**PA4318 RDD domain-containing protein in Pseudomonas aeruginosa [Q9HW83]**

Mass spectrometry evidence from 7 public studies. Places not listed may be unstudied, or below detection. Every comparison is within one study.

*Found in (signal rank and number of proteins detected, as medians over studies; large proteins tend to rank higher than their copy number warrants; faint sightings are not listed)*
  cultured cells (Pseudomonas aeruginosa with Pseudomonas phage WCHPA-P1): #1600 of 3400 (1 study)
  cultured cells: #1900 of 3600 (4 studies, 1700 to 2800)
  cultured cells (Pseudomonas aeruginosa with Pseudomonas phage phiKZ): #1900 of 3300 (1 study)

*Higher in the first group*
  Pseudomonas aeruginosa clinical isolate LESB58 grown in cation-adjusted Mueller-Hinton broth; carbenicillin (4 h) vs untreated 4 h control: 2.4-fold (n=4)
  Pseudomonas aeruginosa cultured in LB medium to early stationary phase; oxaborole-resistant mutant 10 vs wild type: 1.5-fold (n=4)

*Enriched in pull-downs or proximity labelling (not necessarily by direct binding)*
  streptavidin enrichments of D3 probe-labelled proteins from Pseudomonas aeruginosa PAO1 cells; 20 µM D3 probe enrichment vs DMSO: 4.1-fold (n=4)
  streptavidin enrichments of D3 probe-labelled proteins from Pseudomonas aeruginosa PAO1 cells; 50 µM D3 probe enrichment vs DMSO: 5.4-fold (n=4)
  streptavidin enrichments of D3 probe-labelled proteins from Pseudomonas aeruginosa PAO1 cells; 100 µM D3 probe enrichment vs DMSO: 8.1-fold (n=4)
  streptavidin enrichments of D3 probe-labelled proteins from Pseudomonas aeruginosa PAO1 cells; 10 µM D3 probe enrichment vs DMSO: 8.1-fold (n=4)